Flavobacterium johnsoniae Fjoh_0649 (4-hydroxythreonine-4-phosphate dehydrogenase) [A5FM92]

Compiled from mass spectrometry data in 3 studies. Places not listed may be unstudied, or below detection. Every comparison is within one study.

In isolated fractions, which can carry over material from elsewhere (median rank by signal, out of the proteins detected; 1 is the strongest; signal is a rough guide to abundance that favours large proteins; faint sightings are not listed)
  cultured cells, soluble fraction [#310 of 2400 (1 study)]
  cultured cells, membranes [#380 of 1700 (2 studies, 330 to 430)]
  cultured cells, outer membrane [#400 of 1800 (1 study)]